Ac4GalNAz-labelled glycoproteins from human NCI-H358 lung carcinoma cells grown in decellularized rat lung scaffolds

Human NCI-H358 bronchioalveolar carcinoma cells were seeded into perfusion-decellularized rat lungs and cultured under perfusion for a week. On the last day they were fed tetra-acetylated N-azidoacetylgalactosamine (Ac4GalNAz) or DMSO vehicle. Ac4GalNAz is a sugar analogue that cells build into newly made glycoproteins, adding an azide group. Matrix-rich extracts were then clicked to a desthiobiotin alkyne and captured on streptavidin, so vehicle pull-downs show what binds without the label.

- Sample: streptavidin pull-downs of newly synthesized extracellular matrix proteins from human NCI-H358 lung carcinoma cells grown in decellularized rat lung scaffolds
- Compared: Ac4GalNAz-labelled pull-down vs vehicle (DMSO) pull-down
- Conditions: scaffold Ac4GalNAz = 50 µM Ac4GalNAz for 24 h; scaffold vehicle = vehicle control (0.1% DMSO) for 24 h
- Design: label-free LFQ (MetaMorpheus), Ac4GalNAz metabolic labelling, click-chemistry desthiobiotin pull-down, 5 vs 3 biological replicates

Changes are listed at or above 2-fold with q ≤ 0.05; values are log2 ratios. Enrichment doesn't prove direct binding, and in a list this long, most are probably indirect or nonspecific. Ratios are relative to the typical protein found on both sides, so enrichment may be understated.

Of 1018 proteins compared, 248 were enriched.

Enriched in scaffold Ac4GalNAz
{"gene name": "CPD", "accession": "O75976", "log2 fold change": "+5.4", "consistent replicates": "5/5"}
{"gene name": "AGRN", "accession": "O00468", "log2 fold change": "+4.9", "consistent replicates": "5/5"}
{"gene name": "ITGA3", "accession": "P26006", "log2 fold change": "+4.6", "consistent replicates": "5/5"}
{"gene name": "ITGB1", "accession": "P05556", "log2 fold change": "+4.5", "consistent replicates": "5/5"}
{"gene name": "SDC4", "accession": "P31431", "log2 fold change": "+4.4", "consistent replicates": "5/5"}
{"gene name": "SLC3A2", "accession": "P08195", "log2 fold change": "+4.3", "consistent replicates": "5/5"}
{"gene name": "NUP58", "accession": "Q9BVL2", "log2 fold change": "+4.2", "consistent replicates": "5/5"}
{"gene name": "LGALS3BP", "accession": "Q08380", "log2 fold change": "+4.1", "consistent replicates": "5/5"}
{"gene name": "GOLM1", "accession": "Q8NBJ4", "log2 fold change": "+4.0", "consistent replicates": "5/5"}
{"gene name": "ATP1B1", "accession": "P05026", "log2 fold change": "+4.0", "consistent replicates": "5/5"}
{"gene name": "GPC6", "accession": "Q9Y625", "log2 fold change": "+4.0", "consistent replicates": "5/5"}
{"gene name": "MAL2", "accession": "Q969L2", "log2 fold change": "+3.9", "consistent replicates": "5/5"}
{"gene name": "NT5E", "accession": "P21589", "log2 fold change": "+3.8", "consistent replicates": "5/5"}
{"gene name": "TNC", "accession": "P24821", "log2 fold change": "+3.5", "consistent replicates": "5/5"}
{"gene name": "APLP2", "accession": "Q06481", "log2 fold change": "+3.5", "consistent replicates": "5/5"}
{"gene name": "ITGAV", "accession": "P06756", "log2 fold change": "+3.3", "consistent replicates": "5/5"}
{"gene name": "SF3A1", "accession": "Q15459", "log2 fold change": "+3.3", "consistent replicates": "5/5"}
{"gene name": "SLC7A5", "accession": "Q01650", "log2 fold change": "+3.2", "consistent replicates": "5/5"}
{"gene name": "TFRC", "accession": "P02786", "log2 fold change": "+3.1", "consistent replicates": "5/5"}
{"gene name": "TMED7", "accession": "Q9Y3B3", "log2 fold change": "+3.0", "consistent replicates": "5/5"}
{"gene name": "CD44", "accession": "P16070", "log2 fold change": "+3.0", "consistent replicates": "5/5"}
{"gene name": "NUP98", "accession": "P52948", "log2 fold change": "+3.0", "consistent replicates": "5/5"}
{"gene name": "BSG", "accession": "P35613", "log2 fold change": "+3.0", "consistent replicates": "5/5"}
{"gene name": "EMB", "accession": "Q6PCB8", "log2 fold change": "+2.9", "consistent replicates": "5/5"}
{"gene name": "ITGA6", "accession": "P23229", "log2 fold change": "+2.8", "consistent replicates": "5/5"}
{"gene name": "CDCP1", "accession": "Q9H5V8", "log2 fold change": "+2.7", "consistent replicates": "5/5"}
{"gene name": "SPINT2", "accession": "O43291", "log2 fold change": "+2.7", "consistent replicates": "5/5"}
{"gene name": "EGFR", "accession": "P00533", "log2 fold change": "+2.6", "consistent replicates": "5/5"}
{"gene name": "DSG2", "accession": "Q14126", "log2 fold change": "+2.6", "consistent replicates": "5/5"}
{"gene name": "CD109", "accession": "Q6YHK3", "log2 fold change": "+2.5", "consistent replicates": "5/5"}
{"gene name": "NUP54", "accession": "Q7Z3B4", "log2 fold change": "+2.5", "consistent replicates": "5/5"}
{"gene name": "SS18", "accession": "Q15532", "log2 fold change": "+2.5", "consistent replicates": "5/5"}
{"gene name": "API5", "accession": "Q9BZZ5", "log2 fold change": "+2.4", "consistent replicates": "5/5"}
{"gene name": "SEC23IP", "accession": "Q9Y6Y8", "log2 fold change": "+2.4", "consistent replicates": "5/5"}
{"gene name": "GLG1", "accession": "Q92896", "log2 fold change": "+2.4", "consistent replicates": "5/5"}
{"gene name": "MT-CO2", "accession": "P00403", "log2 fold change": "+2.4", "consistent replicates": "5/5"}
{"gene name": "COL18A1", "accession": "P39060", "log2 fold change": "+2.3", "consistent replicates": "5/5"}
{"gene name": "LGALS1", "accession": "P09382", "log2 fold change": "+2.3", "consistent replicates": "5/5"}
{"gene name": "SON", "accession": "P18583", "log2 fold change": "+2.3", "consistent replicates": "5/5"}
{"gene name": "APP", "accession": "P05067", "log2 fold change": "+2.3", "consistent replicates": "5/5"}
{"gene name": "RPLP0", "accession": "P05388", "log2 fold change": "+2.3", "consistent replicates": "5/5"}
{"gene name": "HCFC1", "accession": "P51610", "log2 fold change": "+2.2", "consistent replicates": "5/5"}
{"gene name": "SEC24C", "accession": "P53992", "log2 fold change": "+2.2", "consistent replicates": "5/5"}
{"gene name": "ITGB4", "accession": "P16144", "log2 fold change": "+2.2", "consistent replicates": "5/5"}
{"gene name": "SLC25A6", "accession": "P12236", "log2 fold change": "+2.2", "consistent replicates": "5/5"}
{"gene name": "NUP214", "accession": "P35658", "log2 fold change": "+2.1", "consistent replicates": "5/5"}
{"gene name": "TACSTD2", "accession": "P09758", "log2 fold change": "+2.1", "consistent replicates": "5/5"}
{"gene name": "QSOX1", "accession": "O00391", "log2 fold change": "+2.1", "consistent replicates": "5/5"}
{"gene name": "KIAA0319L", "accession": "Q8IZA0", "log2 fold change": "+2.1", "consistent replicates": "5/5"}
{"gene name": "PHB1", "accession": "P35232", "log2 fold change": "+2.1", "consistent replicates": "5/5"}
{"gene name": "FBLN2", "accession": "P98095", "log2 fold change": "+2.0", "consistent replicates": "5/5"}
{"gene name": "ADGRL2", "accession": "O95490", "log2 fold change": "+2.0", "consistent replicates": "5/5"}
{"gene name": "MBNL1", "accession": "Q9NR56", "log2 fold change": "+1.9", "consistent replicates": "5/5"}
{"gene name": "MSH2", "accession": "P43246", "log2 fold change": "+1.9", "consistent replicates": "4/4"}
{"gene name": "GPC1", "accession": "P35052", "log2 fold change": "+1.9", "consistent replicates": "5/5"}
{"gene name": "NECTIN2", "accession": "Q92692", "log2 fold change": "+1.8", "consistent replicates": "5/5"}
{"gene name": "M6PR", "accession": "P20645", "log2 fold change": "+1.8", "consistent replicates": "5/5"}
{"gene name": "CHCHD3", "accession": "Q9NX63", "log2 fold change": "+1.8", "consistent replicates": "5/5"}
{"gene name": "CD46", "accession": "P15529", "log2 fold change": "+1.8", "consistent replicates": "5/5"}
{"gene name": "PLD3", "accession": "Q8IV08", "log2 fold change": "+1.8", "consistent replicates": "5/5"}
{"gene name": "TXNDC5", "accession": "Q8NBS9", "log2 fold change": "+1.8", "consistent replicates": "5/5"}
{"gene name": "PTBP1", "accession": "P26599", "log2 fold change": "+1.8", "consistent replicates": "5/5"}
{"gene name": "SLC2A1", "accession": "P11166", "log2 fold change": "+1.8", "consistent replicates": "5/5"}
{"gene name": "VDAC2", "accession": "P45880", "log2 fold change": "+1.8", "consistent replicates": "5/5"}
{"gene name": "UBAP2L", "accession": "Q14157", "log2 fold change": "+1.8", "consistent replicates": "5/5"}
{"gene name": "SPCS3", "accession": "P61009", "log2 fold change": "+1.8", "consistent replicates": "5/5"}
{"gene name": "SEC31A", "accession": "O94979", "log2 fold change": "+1.7", "consistent replicates": "5/5"}
{"gene name": "CACYBP", "accession": "Q9HB71", "log2 fold change": "+1.7", "consistent replicates": "5/5"}
{"gene name": "DHCR24", "accession": "Q15392", "log2 fold change": "+1.7", "consistent replicates": "5/5"}
{"gene name": "APMAP", "accession": "Q9HDC9", "log2 fold change": "+1.7", "consistent replicates": "5/5"}
{"gene name": "LRP1", "accession": "Q07954", "log2 fold change": "+1.7", "consistent replicates": "5/5"}
{"gene name": "VDAC1", "accession": "P21796", "log2 fold change": "+1.7", "consistent replicates": "5/5"}
{"gene name": "NCLN", "accession": "Q969V3", "log2 fold change": "+1.6", "consistent replicates": "5/5"}
{"gene name": "CDC42", "accession": "P60953", "log2 fold change": "+1.6", "consistent replicates": "5/5"}
{"gene name": "DAD1", "accession": "P61803", "log2 fold change": "+1.6", "consistent replicates": "5/5"}
{"gene name": "ITGB6", "accession": "P18564", "log2 fold change": "+1.6", "consistent replicates": "5/5"}
{"gene name": "CD55", "accession": "P08174", "log2 fold change": "+1.6", "consistent replicates": "5/5"}
{"gene name": "FN1", "accession": "P02751", "log2 fold change": "+1.5", "consistent replicates": "5/5"}
{"gene name": "LEMD2", "accession": "Q8NC56", "log2 fold change": "+1.5", "consistent replicates": "5/5"}
{"gene name": "ENO1", "accession": "P06733", "log2 fold change": "+1.5", "consistent replicates": "5/5"}
{"gene name": "RAB10", "accession": "P61026", "log2 fold change": "+1.5", "consistent replicates": "4/4"}
{"gene name": "PYCR1", "accession": "P32322", "log2 fold change": "+1.5", "consistent replicates": "5/5"}
{"gene name": "TUBB", "accession": "P07437", "log2 fold change": "+1.4", "consistent replicates": "5/5"}
{"gene name": "BCAP31", "accession": "P51572", "log2 fold change": "+1.4", "consistent replicates": "4/4"}
{"gene name": "CISD2", "accession": "Q8N5K1", "log2 fold change": "+1.4", "consistent replicates": "5/5"}
{"gene name": "HNRNPK", "accession": "P61978", "log2 fold change": "+1.4", "consistent replicates": "5/5"}
{"gene name": "PABPC4", "accession": "Q13310", "log2 fold change": "+1.4", "consistent replicates": "4/4"}
{"gene name": "ARHGDIA", "accession": "P52565", "log2 fold change": "+1.4", "consistent replicates": "5/5"}
{"gene name": "TMEM245", "accession": "Q9H330", "log2 fold change": "+1.4", "consistent replicates": "4/4"}
{"gene name": "PIGT", "accession": "Q969N2", "log2 fold change": "+1.3", "consistent replicates": "5/5"}
{"gene name": "IGF2R", "accession": "P11717", "log2 fold change": "+1.3", "consistent replicates": "5/5"}
{"gene name": "LMNB1", "accession": "P20700", "log2 fold change": "+1.3", "consistent replicates": "5/5"}
{"gene name": "HSPG2", "accession": "P98160", "log2 fold change": "+1.3", "consistent replicates": "5/5"}
{"gene name": "ADAM9", "accession": "Q13443", "log2 fold change": "+1.3", "consistent replicates": "5/5"}
{"gene name": "LAMC2", "accession": "Q13753", "log2 fold change": "+1.3", "consistent replicates": "5/5"}
{"gene name": "CRABP2", "accession": "P29373", "log2 fold change": "+1.3", "consistent replicates": "5/5"}
{"gene name": "PSMD5", "accession": "Q16401", "log2 fold change": "+1.3", "consistent replicates": "5/5"}
{"gene name": "PABPC1", "accession": "P11940", "log2 fold change": "+1.3", "consistent replicates": "5/5"}
{"gene name": "TMED4", "accession": "Q7Z7H5", "log2 fold change": "+1.2", "consistent replicates": "5/5"}
{"gene name": "LAMB3", "accession": "Q13751", "log2 fold change": "+1.2", "consistent replicates": "5/5"}
{"gene name": "LAMA3", "accession": "Q16787", "log2 fold change": "+1.2", "consistent replicates": "5/5"}
{"gene name": "RAB11A", "accession": "P62491", "log2 fold change": "+1.1", "consistent replicates": "5/5"}
{"gene name": "HSPA1A", "accession": "P0DMV8", "log2 fold change": "+1.1", "consistent replicates": "5/5"}
{"gene name": "RBM14", "accession": "Q96PK6", "log2 fold change": "+1.1", "consistent replicates": "5/5"}
{"gene name": "UBE2N", "accession": "P61088", "log2 fold change": "+1.1", "consistent replicates": "5/5"}
{"gene name": "RTN4", "accession": "Q9NQC3", "log2 fold change": "+1.0", "consistent replicates": "5/5"}

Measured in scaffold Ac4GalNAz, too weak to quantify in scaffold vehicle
{"gene": "SDC1", "accession": "P18827", "replicates detected": "5/5"}
{"gene": "PRRC1", "accession": "Q96M27", "replicates detected": "5/5"}
{"gene": "TPBG", "accession": "Q13641", "replicates detected": "5/5"}
{"gene": "NRP1", "accession": "O14786", "replicates detected": "5/5"}
{"gene": "VLDLR", "accession": "P98155", "replicates detected": "5/5"}
{"gene": "MAN2A1", "accession": "Q16706", "replicates detected": "5/5"}
{"gene": "TOX4", "accession": "O94842", "replicates detected": "5/5"}
{"gene": "PCDH1", "accession": "Q08174", "replicates detected": "5/5"}
{"gene": "RBM27", "accession": "Q9P2N5", "replicates detected": "5/5"}
{"gene": "TMEM87A", "accession": "Q8NBN3", "replicates detected": "5/5"}
{"gene": "SEZ6L2", "accession": "Q6UXD5", "replicates detected": "5/5"}
{"gene": "QSOX2", "accession": "Q6ZRP7", "replicates detected": "5/5"}
{"gene": "SAP130", "accession": "Q9H0E3", "replicates detected": "5/5"}
{"gene": "EYA3", "accession": "Q99504", "replicates detected": "4/5"}
{"gene": "NPTN", "accession": "Q9Y639", "replicates detected": "5/5"}
{"gene": "SDC2", "accession": "P34741", "replicates detected": "4/5"}
{"gene": "LIN54", "accession": "Q6MZP7", "replicates detected": "5/5"}
{"gene": "SORT1", "accession": "Q99523", "replicates detected": "5/5"}
{"gene": "DDX17", "accession": "Q92841", "replicates detected": "5/5"}
{"gene": "KCT2", "accession": "Q8NC54", "replicates detected": "5/5"}
{"gene": "CDH3", "accession": "P22223", "replicates detected": "5/5"}
{"gene": "TMEM30A", "accession": "Q9NV96", "replicates detected": "5/5"}
{"gene": "MRC2", "accession": "Q9UBG0", "replicates detected": "5/5"}
{"gene": "ENG", "accession": "P17813", "replicates detected": "5/5"}
{"gene": "SLITRK6", "accession": "Q9H5Y7", "replicates detected": "5/5"}
{"gene": "CLINT1", "accession": "Q14677", "replicates detected": "5/5"}
{"gene": "SAP30BP", "accession": "Q9UHR5", "replicates detected": "5/5"}
{"gene": "CILP2", "accession": "Q8IUL8", "replicates detected": "5/5"}
{"gene": "CALR", "accession": "P27797", "replicates detected": "5/5"}
{"gene": "CD63", "accession": "P08962", "replicates detected": "5/5"}
{"gene": "SRPRB", "accession": "Q9Y5M8", "replicates detected": "5/5"}
{"gene": "PRRC2B", "accession": "Q5JSZ5", "replicates detected": "5/5"}
{"gene": "ADAM17", "accession": "P78536", "replicates detected": "5/5"}
{"gene": "SLC9A1", "accession": "P19634", "replicates detected": "5/5"}
{"gene": "SEC24A", "accession": "O95486", "replicates detected": "5/5"}
{"gene": "ELFN2", "accession": "Q5R3F8", "replicates detected": "5/5"}
{"gene": "CD320", "accession": "Q9NPF0", "replicates detected": "5/5"}
{"gene": "DARS1", "accession": "P14868", "replicates detected": "5/5"}
{"gene": "ERGIC3", "accession": "Q9Y282", "replicates detected": "5/5"}
{"gene": "EXTL3", "accession": "O43909", "replicates detected": "5/5"}
{"gene": "ADGRA3", "accession": "Q8IWK6", "replicates detected": "5/5"}
{"gene": "SLC16A3", "accession": "O15427", "replicates detected": "5/5"}
{"gene": "MST1R", "accession": "Q04912", "replicates detected": "5/5"}
{"gene": "CELSR1", "accession": "Q9NYQ6", "replicates detected": "5/5"}
{"gene": "TAF4", "accession": "O00268", "replicates detected": "5/5"}
{"gene": "FAT1", "accession": "Q14517", "replicates detected": "5/5"}
{"gene": "HACD3", "accession": "Q9P035", "replicates detected": "5/5"}
{"gene": "GOLGA5", "accession": "Q8TBA6", "replicates detected": "5/5"}
{"gene": "MUC1", "accession": "P15941", "replicates detected": "5/5"}
{"gene": "PCOLCE2", "accession": "Q9UKZ9", "replicates detected": "5/5"}
{"gene": "ULBP2", "accession": "Q9BZM5", "replicates detected": "5/5"}
{"gene": "MMP15", "accession": "P51511", "replicates detected": "5/5"}
{"gene": "MFSD6", "accession": "Q6ZSS7", "replicates detected": "5/5"}
{"gene": "XYLT2", "accession": "Q9H1B5", "replicates detected": "5/5"}
{"gene": "MEGF9", "accession": "Q9H1U4", "replicates detected": "5/5"}
{"gene": "RAB1B", "accession": "Q9H0U4", "replicates detected": "5/5"}
{"gene": "PSAP", "accession": "P07602", "replicates detected": "5/5"}
{"gene": "TAB3", "accession": "Q8N5C8", "replicates detected": "5/5"}
{"gene": "LYPD3", "accession": "O95274", "replicates detected": "5/5"}
{"gene": "RNF149", "accession": "Q8NC42", "replicates detected": "5/5"}
{"gene": "GORASP2", "accession": "Q9H8Y8", "replicates detected": "4/5"}
{"gene": "PRSS23", "accession": "O95084", "replicates detected": "5/5"}
{"gene": "ADAM10", "accession": "O14672", "replicates detected": "5/5"}
{"gene": "GGT3P", "accession": "A6NGU5", "replicates detected": "5/5"}
{"gene": "RC3H2", "accession": "Q9HBD1", "replicates detected": "5/5"}
{"gene": "GATAD2B", "accession": "Q8WXI9", "replicates detected": "5/5"}
{"gene": "GPRC5C", "accession": "Q9NQ84", "replicates detected": "5/5"}
{"gene": "ADGRL1", "accession": "O94910", "replicates detected": "5/5"}
{"gene": "CD59", "accession": "P13987", "replicates detected": "5/5"}
{"gene": "CAPNS1", "accession": "P04632", "replicates detected": "4/5"}
{"gene": "HECTD1", "accession": "Q9ULT8", "replicates detected": "5/5"}
{"gene": "YWHAB", "accession": "P31946", "replicates detected": "5/5"}
{"gene": "GALNT1", "accession": "Q10472", "replicates detected": "4/5"}
{"gene": "TLL2", "accession": "Q9Y6L7", "replicates detected": "5/5"}
{"gene": "CRIM1", "accession": "Q9NZV1", "replicates detected": "4/5"}
{"gene": "LRP11", "accession": "Q86VZ4", "replicates detected": "5/5"}
{"gene": "PSMD3", "accession": "O43242", "replicates detected": "5/5"}
{"gene": "PTPRS", "accession": "Q13332", "replicates detected": "5/5"}
{"gene": "LY75", "accession": "O60449", "replicates detected": "5/5"}
{"gene": "NUP88", "accession": "Q99567", "replicates detected": "4/5"}
{"gene": "B4GALT3", "accession": "O60512", "replicates detected": "4/5"}
{"gene": "EPHB4", "accession": "P54760", "replicates detected": "5/5"}
{"gene": "AGFG1", "accession": "P52594", "replicates detected": "5/5"}
{"gene": "NES", "accession": "P48681", "replicates detected": "5/5"}
{"gene": "JUN", "accession": "P05412", "replicates detected": "5/5"}
{"gene": "GALNT3", "accession": "Q14435", "replicates detected": "5/5"}
{"gene": "LIFR", "accession": "P42702", "replicates detected": "4/5"}
{"gene": "ENPP4", "accession": "Q9Y6X5", "replicates detected": "4/5"}
{"gene": "SIX4", "accession": "Q9UIU6", "replicates detected": "5/5"}
{"gene": "CDH2", "accession": "P19022", "replicates detected": "5/5"}
{"gene": "ARL6IP5", "accession": "O75915", "replicates detected": "4/5"}
{"gene": "HS2ST1", "accession": "Q7LGA3", "replicates detected": "4/5"}
{"gene": "AREG", "accession": "P15514", "replicates detected": "5/5"}
{"gene": "ZHX2", "accession": "Q9Y6X8", "replicates detected": "5/5"}
{"gene": "PFN1", "accession": "P07737", "replicates detected": "5/5"}
{"gene": "MGAT5", "accession": "Q09328", "replicates detected": "5/5"}
{"gene": "FAM234A", "accession": "Q9H0X4", "replicates detected": "5/5"}
{"gene": "IKBIP", "accession": "Q70UQ0", "replicates detected": "5/5"}
{"gene": "HPCAL1", "accession": "P37235", "replicates detected": "4/5"}
{"gene": "FIBCD1", "accession": "Q8N539", "replicates detected": "5/5"}
{"gene": "RPS12", "accession": "P25398", "replicates detected": "5/5"}
{"gene": "PLPP2", "accession": "O43688", "replicates detected": "4/5"}
{"gene": "RCN1", "accession": "Q15293", "replicates detected": "5/5"}
{"gene": "DNAJA3", "accession": "Q96EY1", "replicates detected": "5/5"}
{"gene": "MPZL1", "accession": "O95297", "replicates detected": "4/5"}
{"gene": "B3GNT7", "accession": "Q8NFL0", "replicates detected": "5/5"}
{"gene": "MANBA", "accession": "O00462", "replicates detected": "5/5"}
{"gene": "CAPRIN1", "accession": "Q14444", "replicates detected": "5/5"}
{"gene": "SUCO", "accession": "Q9UBS9", "replicates detected": "5/5"}
{"gene": "SEMA7A", "accession": "O75326", "replicates detected": "5/5"}
{"gene": "ADAM8", "accession": "P78325", "replicates detected": "5/5"}
{"gene": "MOGS", "accession": "Q13724", "replicates detected": "5/5"}
{"gene": "CD274", "accession": "Q9NZQ7", "replicates detected": "5/5"}
{"gene": "ANTXR2", "accession": "P58335", "replicates detected": "5/5"}
{"gene": "MGAT1", "accession": "P26572", "replicates detected": "4/5"}
{"gene": "SLC44A2", "accession": "Q8IWA5", "replicates detected": "5/5"}
{"gene": "MGAT2", "accession": "Q10469", "replicates detected": "5/5"}
{"gene": "FKBP10", "accession": "Q96AY3", "replicates detected": "5/5"}
{"gene": "NDUFB10", "accession": "O96000", "replicates detected": "4/5"}
{"gene": "CTSC", "accession": "P53634", "replicates detected": "5/5"}
{"gene": "CD58", "accession": "P19256", "replicates detected": "5/5"}
{"gene": "ACTC1", "accession": "P68032", "replicates detected": "5/5"}
{"gene": "YTHDF1", "accession": "Q9BYJ9", "replicates detected": "5/5"}
{"gene": "BPNT2", "accession": "Q9NX62", "replicates detected": "4/5"}
{"gene": "KMT2C", "accession": "Q8NEZ4", "replicates detected": "4/5"}
{"gene": "CXADR", "accession": "P78310", "replicates detected": "5/5"}
{"gene": "PTTG1IP", "accession": "P53801", "replicates detected": "5/5"}
{"gene": "TIMP1", "accession": "P01033", "replicates detected": "5/5"}
{"gene": "TENM3", "accession": "Q9P273", "replicates detected": "5/5"}
{"gene": "EXT1", "accession": "Q16394", "replicates detected": "5/5"}
{"gene": "PAX9", "accession": "P55771", "replicates detected": "5/5"}
{"gene": "MTX2", "accession": "O75431", "replicates detected": "4/5"}
{"gene": "TOGARAM2", "accession": "Q6ZUX3", "replicates detected": "5/5"}
{"gene": "VEZF1", "accession": "Q14119", "replicates detected": "5/5"}
{"gene": "PHC3", "accession": "Q8NDX5", "replicates detected": "5/5"}
{"gene": "RFC4", "accession": "P35249", "replicates detected": "5/5"}
{"gene": "EP400", "accession": "Q96L91", "replicates detected": "5/5"}
{"gene": "SP1", "accession": "P08047", "replicates detected": "5/5"}
{"gene": "CP", "accession": "P00450", "replicates detected": "5/5"}
{"gene": "SPATS2L", "accession": "Q9NUQ6", "replicates detected": "5/5"}
{"gene": "PPP3CA", "accession": "Q08209", "replicates detected": "4/5"}
{"gene": "FZD7", "accession": "O75084", "replicates detected": "5/5"}

Enrichment favours glycosylated cell-surface and matrix-associated proteins: integrins (ITGA3, ITGB1, ITGAV, ITGA6, ITGB6), proteoglycans (AGRN, SDC4, GPC6), CD44, basigin and tenascin. Many of these are membrane glycoproteins, not structural matrix, because the extract retains cell material. Nucleoporins and several nuclear factors such as NUP98 and SF3A1 are also enriched; the azido sugar can also reach intracellular O-GlcNAc sites.